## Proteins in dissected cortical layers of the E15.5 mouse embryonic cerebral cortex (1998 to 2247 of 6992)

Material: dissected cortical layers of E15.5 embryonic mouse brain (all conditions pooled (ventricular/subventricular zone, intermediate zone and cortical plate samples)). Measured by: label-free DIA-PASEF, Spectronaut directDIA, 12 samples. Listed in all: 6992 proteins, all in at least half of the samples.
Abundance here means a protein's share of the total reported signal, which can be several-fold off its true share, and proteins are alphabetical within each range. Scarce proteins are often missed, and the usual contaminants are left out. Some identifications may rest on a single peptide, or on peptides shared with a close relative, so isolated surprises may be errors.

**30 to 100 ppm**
• Abraxas2 – BRISC complex subunit Abraxas 2 [Q3TCJ1]
• Acadsb – Short/branched chain specific acyl-CoA dehydrogenase, mitochondrial [Q9DBL1]
• Acox1 – Peroxisomal acyl-coenzyme A oxidase 1 [Q9R0H0]
• Acsl3 – Fatty acid CoA ligase Acsl3 [Q9CZW4]
• Acss1 – Acetyl-coenzyme A synthetase 2-like, mitochondrial [Q99NB1]
• Adi1 – Acireductone dioxygenase [Q99JT9]
• Adsl – Adenylosuccinate lyase [P54822]
• Agap3 – Arf-GAP with GTPase, ANK repeat and PH domain-containing protein 3 [Q8VHH5]
• Ahnak – AHNAK nucleoprotein (desmoyokin) [E9Q616]
• Akap8 – A-kinase anchor protein 8 [Q9DBR0]
• Akr1e2 – 1,5-anhydro-D-fructose reductase [Q9DCT1]
• Akr7a2 – Aflatoxin B1 aldehyde reductase member 2 [Q8CG76]
• Aldh4a1 – Delta-1-pyrroline-5-carboxylate dehydrogenase, mitochondrial [Q8CHT0]
• Amer2 – APC membrane recruitment protein 2 [A0A0R4J030]
• Amph – Amphiphysin [Q7TQF7]
• Anapc4 – Anaphase-promoting complex subunit 4 [Q91W96]
• Ank2 – Ankyrin-2 [Q8C8R3]
• Ankfy1 – Rabankyrin-5 [Q810B6]
• Ap3m1 – AP-3 complex subunit mu-1 [Q9JKC8]
• Arl1 – ADP-ribosylation factor-like protein 1 [P61211]
• Arl2 – ADP-ribosylation factor-like protein 2 [Q9D0J4]
• Arvcf – Splicing regulator ARVCF [P98203]
• Asah1 – Acid ceramidase [Q9WV54]
• Aspscr1 – Tether containing UBX domain for GLUT4 [Q8VBT9]
• Atp2b2 – Plasma membrane calcium-transporting ATPase 2 [Q9R0K7]
• Atp6v1d – V-type proton ATPase subunit D [P57746]
• Avl9 – Late secretory pathway protein AVL9 homolog [Q80U56]
• Bccip – BRCA2 and CDKN1A-interacting protein [Q9CWI3]
• Bckdha – 2-oxoisovalerate dehydrogenase subunit alpha [Q3U3J1]
• Bcl2l13 – Bcl-2-like protein 13 [P59017]
• Bcl7b – B-cell CLL/lymphoma 7 protein family member B [Q921K9]
• Bola1 – BolA-like protein 1 [Q9D8S9]
• Brd3 – Bromodomain-containing protein 3 [Q8K2F0]
• Camsap1 – Calmodulin-regulated spectrin-associated protein 1 [A2AHC3]
• Capns1 – Calpain small subunit 1 [O88456]
• Carhsp1 – Calcium-regulated heat stable protein 1 [Q9CR86]
• Cask – Peripheral plasma membrane protein CASK [O70589]
• Cbx1 – Chromobox protein homolog 1 [P83917]
• Ccdc124 – Coiled-coil domain-containing protein 124 [Q9D8X2]
• Cdh13 – Cadherin-13 [Q9WTR5]
• Cdk12 – Cyclin-dependent kinase 12 [Q14AX6]
• Cdk9 – Cyclin-dependent kinase 9 [Q99J95]
• Celf4 – CUGBP Elav-like family member 4 [Q7TSY6]
• Cfap20 – Cilia- and flagella-associated protein 20 [Q8BTU1]
• Chl1 – Neural cell adhesion molecule L1-like protein [P70232]
• Chmp4b – Charged multivesicular body protein 4b [Q9D8B3]
• Chordc1 – Cysteine and histidine-rich domain-containing protein 1 [Q9D1P4]
• Ckmt1 – Creatine kinase U-type, mitochondrial [P30275]
• Cnih4 – Protein cornichon homolog 4 [Q9CX13]
• Cnot9 – CCR4-NOT transcription complex subunit 9 [Q9JKY0]
• Coa3 – Cytochrome c oxidase assembly factor 3 homolog, mitochondrial [Q9D2R6]
• Cog2 – Conserved oligomeric Golgi complex subunit 2 [Q921L5]
• Commd3 – COMM domain-containing protein 3 [Q63829]
• Cpne4 – Copine-4 [Q8BLR2]
• Cript – Cysteine-rich PDZ-binding protein [O70333]
• Cstb – Cystatin-B [Q62426]
• Ctnnd2 – Catenin delta-2 [O35927]
• Cul2 – Cullin-2 [Q9D4H8]
• Cyfip2 – Cytoplasmic FMR1-interacting protein 2 [Q5SQX6]
• Dcun1d1 – DCN1-like protein 1 [Q9QZ73]
• Dhcr7 – 7-dehydrocholesterol reductase [O88455]
• Dhx29 – ATP-dependent RNA helicase DHX29 [Q6PGC1]
• Diablo – Diablo IAP-binding mitochondrial protein [Q9JIQ3]
• Dio2 – Type II iodothyronine deiodinase [Q9Z1Y9]
• Dlg4 – Disks large homolog 4 [Q62108]
• Dnajb11 – DnaJ homolog subfamily B member 11 [Q99KV1]
• Dnajc2 – DnaJ homolog subfamily C member 2 [P54103]
• Dpf1 – Zinc finger protein neuro-d4 [Q9QX66]
• Dpm3 – Dolichol-phosphate mannosyltransferase subunit 3 [Q9D1Q4]
• Eci1 – Enoyl-CoA delta isomerase 1, mitochondrial [P42125]
• Emc4 – ER membrane protein complex subunit 4 [Q9CZX9]
• Eomes – Eomesodermin homolog [O54839]
• Ergic3 – Endoplasmic reticulum-Golgi intermediate compartment protein 3 [Q9CQE7]
• Exoc8 – Exocyst complex component 8 [Q6PGF7]
• Faf2 – FAS-associated factor 2 [Q3TDN2]
• Fermt2 – Fermitin family homolog 2 [Q8CIB5]
• Fignl1 – Fidgetin-like protein 1 [Q8BPY9]
• Fkbp1a – Peptidyl-prolyl cis-trans isomerase FKBP1A [P26883]
• Fkbp5 – Peptidyl-prolyl cis-trans isomerase FKBP5 [Q64378]
• Fsd1 – Fibronectin type III and SPRY domain-containing protein 1 [Q7TPM6]
• Gga1 – ADP-ribosylation factor-binding protein GGA1 [Q8R0H9]
• Gins2 – DNA replication complex GINS protein PSF2 [Q9D600]
• Gls – Glutaminase kidney isoform, mitochondrial [D3Z7P3]
• Glyr1 – Glyoxylate reductase 1 homolog [D3YYT1]
• Golm2 – Protein GOLM2 [Q6P2L7]
• Grcc10 – Protein C10 [O35127]
• Grhpr – Glyoxylate reductase/hydroxypyruvate reductase [Q91Z53]
• Gsta4 – Glutathione S-transferase A4 [P24472]
• Gtf2f1 – General transcription factor IIF subunit 1 [Q3THK3]
• Gtf3c2 – General transcription factor 3C polypeptide 2 [D3Z7I0]
• Hbs1l – HBS1-like protein [Q69ZS7]
• Hdgfl2 – Hepatoma-derived growth factor-related protein 2 [Q3UMU9]
• Hdhd2 – Haloacid dehalogenase-like hydrolase domain-containing protein 2 [Q3UGR5]
• Hectd4 – HECT domain E3 ubiquitin protein ligase 4 [E9Q2E4]
• Hmox2 – Heme oxygenase 2 [O70252]
• Htra2 – Serine protease HTRA2, mitochondrial [Q9JIY5]
• Igf2r – Cation-independent mannose-6-phosphate receptor [Q07113]
• Ilk – Scaffold protein ILK [O55222]
• Iqgap1 – Ras GTPase-activating-like protein IQGAP1 [Q9JKF1]
• Irf2bpl – Probable E3 ubiquitin-protein ligase IRF2BPL [Q8K3X4]
• Ist1 – IST1 homolog [Q9CX00]
• Itga6 – Integrin alpha-6 [Q61739]
• Itgb4 – Integrin beta-4 [A2A863]
• Itpk1 – Inositol-tetrakisphosphate 1-kinase [Q8BYN3]
• Iws1 – Protein IWS1 homolog [A0A1D5RLV0]
• Jakmip1 – Janus kinase and microtubule-interacting protein 1 [D3Z4U5]
• Kalrn – Kalirin [A2CG49]
• Kdm1a – Lysine-specific histone demethylase 1A [Q6ZQ88]
• Kiaa2013 – Uncharacterized protein KIAA2013 [Q91X21]
• Kpna1 – Importin subunit alpha-5 [Q60960]
• Limch1 – LIM and calponin homology domains-containing protein 1 [D3YU22]
• Limd2 – LIM domain-containing protein 2 [Q8BGB5]
• Lman2l – VIP36-like protein [P59481]
• Lpcat1 – Lysophosphatidylcholine acyltransferase 1 [Q3TFD2]
• Lrrc20 – Leucine-rich repeat-containing protein 20 [Q8CI70]
• Map2k4 – Dual specificity mitogen-activated protein kinase kinase 4 [P47809]
• Mcrip1 – Mapk-regulated corepressor-interacting protein 1 [Q3UGS4]
• Mdp1 – Magnesium-dependent phosphatase 1 [Q9D967]
• Mex3d – RNA-binding protein MEX3D [D3YTR3]
• Mix23 – Protein MIX23 [Q8R3Q6]
• Mpc2 – Mitochondrial pyruvate carrier 2 [Q9D023]
• Mpdu1 – Mannose-P-dolichol utilization defect 1 protein [Q9R0Q9]
• Mpi – Mannose-6-phosphate isomerase [Q924M7]
• Mpped1 – Metallophosphoesterase domain-containing protein 1 [Q91ZG2]
• Mpped2 – Metallophosphoesterase MPPED2 [Q9CZJ0]
• Mrpl37 – Large ribosomal subunit protein mL37 [Q921S7]
• Mtnd1 – NADH-ubiquinone oxidoreductase chain 1 [P03888]
• Mtnd4 – NADH-ubiquinone oxidoreductase chain 4 [P03911]
• Mtx2 – Metaxin-2 [O88441]
• Mycbp – c-Myc-binding protein [Q9EQS3]
• Myh13 – Myosin, heavy polypeptide 13, skeletal muscle [B1AR69]
• Myo5a – Unconventional myosin-Va [D3YZ62]
• Naa35 – N-alpha-acetyltransferase 35, NatC auxiliary subunit [Q6PHQ8]
• Nacad – NAC-alpha domain-containing protein 1 [Q5SWP3]
• Nav1 – Neuron navigator 1 [Q8CH77]
• Ncan – Neurocan core protein [P55066]
• Ncbp2 – Nuclear cap-binding protein subunit 2 [Q9CQ49]
• Ndufa6 – NADH dehydrogenase [ubiquinone] 1 alpha subcomplex subunit 6 [Q9CQZ5]
• Ndufv3 – NADH dehydrogenase [ubiquinone] flavoprotein 3, mitochondrial [Q8BK30]
• Nelfe – Negative elongation factor E [P19426]
• Nfix – Nuclear factor 1 X-type [P70257]
• Nfyc – Nuclear transcription factor Y subunit gamma [P70353]
• Nipsnap3b – Protein NipSnap homolog 3B [Q9CQE1]
• Nlgn3 – Neuroligin-3 [Q8BYM5]
• Nol4 – Nucleolar protein 4 [E9Q947]
• Nr2f1 – COUP transcription factor 1 [Q60632]
• Nudcd2 – NudC domain-containing protein 2 [Q9CQ48]
• Nup107 – Nuclear pore complex protein Nup107 [Q8BH74]
• Nxf1 – Nuclear RNA export factor 1 [Q99JX7]
• Ogdhl – Oxoglutarate dehydrogenase (succinyl-transferring) [B2RXT3]
• Osbpl8 – Oxysterol-binding protein-related protein 8 [B9EJ86]
• Ostc – Oligosaccharyltransferase complex subunit OSTC [Q78XF5]
• Otulin – Ubiquitin thioesterase otulin [A0A2I3BRS5]
• Pabpc4 – Polyadenylate-binding protein [A3KFU5]
• Pak3 – Serine/threonine-protein kinase PAK 3 [Q61036]
• Pals2 – Protein PALS2 [Q9JLB0]
• Papola – Poly(A) polymerase alpha [Q61183]
• Pcp4 – Calmodulin regulator protein PCP4 [P63054]
• Pdcl3 – Phosducin-like protein 3 [Q8BVF2]
• Pex14 – Peroxisomal membrane protein PEX14 [Q9R0A0]
• Pex5 – Peroxisomal targeting signal 1 receptor [O09012]
• Pgm3 – Phosphoacetylglucosamine mutase [Q9CYR6]
• Phf2 – Lysine-specific demethylase PHF2 [Q9WTU0]
• Pip4k2a – Phosphatidylinositol 5-phosphate 4-kinase type-2 alpha [O70172]
• Pitpna – Phosphatidylinositol transfer protein alpha isoform [P53810]
• Plbd2 – Putative phospholipase B-like 2 [Q3TCN2]
• Plcb1 – 1-phosphatidylinositol 4,5-bisphosphate phosphodiesterase beta-1 [Q9Z1B3]
• Plgrkt – Plasminogen receptor (KT) [Q9D3P8]
• Plxnc1 – Plexin-C1 [Q9QZC2]
• Pmm2 – Phosphomannomutase 2 [Q9Z2M7]
• Pmpcb – Mitochondrial-processing peptidase subunit beta [Q9CXT8]
• Poldip2 – Polymerase delta-interacting protein 2 [Q91VA6]
• Polr2i – DNA-directed RNA polymerase II subunit RPB9 [P60898]
• Ppat – Amidophosphoribosyltransferase [Q8CIH9]
• Ppil4 – Peptidyl-prolyl cis-trans isomerase-like 4 [Q9CXG3]
• Ppm1b – Protein-serine/threonine phosphatase [Q99NF7]
• Ppp1r21 – Protein phosphatase 1 regulatory subunit 21 [Q3TDD9]
• Ppp4r3a – Serine/threonine-protein phosphatase 4 regulatory subunit 3A [E9Q481]
• Prdm16 – Histone-lysine N-methyltransferase PRDM16 [A2A935]
• Prune1 – Exopolyphosphatase PRUNE1 [Q8BIW1]
• Ptprf – Receptor-type tyrosine-protein phosphatase F [A2A8L5]
• Pum1 – Pumilio homolog 1 [Q80U78]
• Pum2 – Pumilio homolog 2 [Q3UR91]
• Pygm – Glycogen phosphorylase, muscle form [Q9WUB3]
• Rab31 – Ras-related protein Rab-31 [Q921E2]
• Rab33a – Ras-related protein Rab-33A [P97950]
• Rabif – Guanine nucleotide exchange factor MSS4 [Q91X96]
• Ranbp2 – E3 SUMO-protein ligase RanBP2 [Q9ERU9]
• Rap1b – Ras-related protein Rap-1b [Q99JI6]
• Rasa1 – RAS p21 protein activator 1 [E9PYG6]
• Rcor2 – REST corepressor 2 [Q8C796]
• Rdh13 – Retinol dehydrogenase 13 [Q8CEE7]
• Reep5 – Receptor expression-enhancing protein [G3X8R0]
• Rfc4 – Replication factor C subunit 4 [Q99J62]
• Rfc5 – Replication factor C subunit 5 [Q9D0F6]
• Ric8a – Chaperone Ric-8A [Q3TIR3]
• Rnps1 – RNA-binding protein with serine-rich domain 1 [Q99M28]
• Rpl22l1 – Ribosomal protein eL22-like 1 [Q9D7S7]
• Rpl32 – Large ribosomal subunit protein eL32 [P62911]
• Rps6ka3 – Ribosomal protein S6 kinase alpha-3 [P18654]
• Rras2 – Ras-related protein R-Ras2 [P62071]
• Sar1b – Small COPII coat GTPase SAR1B [Q9CQC9]
• Sbf1 – Myotubularin-related protein 5 [Q6ZPE2]
• Scaf11 – SR-related CTD-associated factor 11 [E9PZM7]
• Scfd1 – Sec1 family domain-containing protein 1 [Q8BRF7]
• Scrib – Protein scribble homolog [Q80U72]
• Sdhc – Succinate dehydrogenase cytochrome b560 subunit, mitochondrial [Q9CZB0]
• Sh3kbp1 – SH3 domain-containing kinase-binding protein 1 [Q8R550]
• Shoc2 – Leucine-rich repeat protein SHOC-2 [O88520]
• Sigmar1 – Sigma non-opioid intracellular receptor 1 [O55242]
• Sirt2 – NAD-dependent protein deacetylase sirtuin-2 [Q8VDQ8]
• Slc7a5 – Large neutral amino acids transporter small subunit 1 [Q9Z127]
• Smap – Small acidic protein [Q9R0P4]
• Smarcc1 – SWI/SNF complex subunit SMARCC1 [P97496]
• Snap91 – Clathrin coat assembly protein AP180 [Q61548]
• Snx27 – Sorting nexin-27 [Q3UHD6]
• Snx6 – Sorting nexin-6 [Q6P8X1]
• Sox5 – Transcription factor SOX-5 [B2KFM9]
• Sptbn2 – Spectrin beta chain [Q68FG2]
• Srsf10 – Serine/arginine-rich splicing factor 10 [Q9R0U0]
• Strbp – Spermatid perinuclear RNA-binding protein [Q91WM1]
• Stub1 – E3 ubiquitin-protein ligase CHIP [Q9WUD1]
• Surf4 – Surfeit locus protein 4 [Q64310]
• Syn1 – Synapsin-1 [O88935]
• Tatdn3 – Putative deoxyribonuclease TATDN3 [Q3U1C6]
• Tbc1d24 – TBC1 domain family member 24 [Q3UUG6]
• Tenm2 – Teneurin-2 [Q9WTS5]
• Tf – Serotransferrin [Q921I1]
• Timm44 – Mitochondrial import inner membrane translocase subunit TIM44 [O35857]
• Tollip – Toll-interacting protein [Q9QZ06]
• Top2b – DNA topoisomerase 2-beta [Q64511]
• Tra2b – Transformer-2 protein homolog beta [P62996]
• Tsc22d1 – TSC22 domain family protein 1 [D3Z0V7]
• Tsfm – Elongation factor Ts, mitochondrial [Q9CZR8]
• Ttc1 – Tetratricopeptide repeat protein 1 [Q91Z38]
• Ubap2 – Ubiquitin-associated protein 2 [Q91VX2]
• Ubqln4 – Ubiquilin-4 [Q99NB8]
• Ubxn6 – UBX domain-containing protein 6 [Q99PL6]
• Unc119b – Protein unc-119 homolog B [Q8C4B4]
• Uqcrh – Cytochrome b-c1 complex subunit 6, mitochondrial [P99028]
• Usp3 – Ubiquitin carboxyl-terminal hydrolase 3 [Q91W36]
• Vcan – Versican core protein [E9PYH0]
• Vcl – Vinculin [Q64727]
• Vps11 – Vacuolar protein sorting-associated protein 11 homolog [Q91W86]
• Vps35l – VPS35 endosomal protein-sorting factor-like [Q8BWQ6]
• Vti1b – Vesicle transport through interaction with t-SNAREs 1B homolog [Q91XH6]
• Wdr47 – WD repeat-containing protein 47 [Q8CGF6]
• Xpo4 – Exportin-4 [Q9ESJ0]
• Yme1l1 – ATP-dependent zinc metalloprotease YME1L1 [O88967]
• Znf638 – Zinc finger protein 638 [Q61464]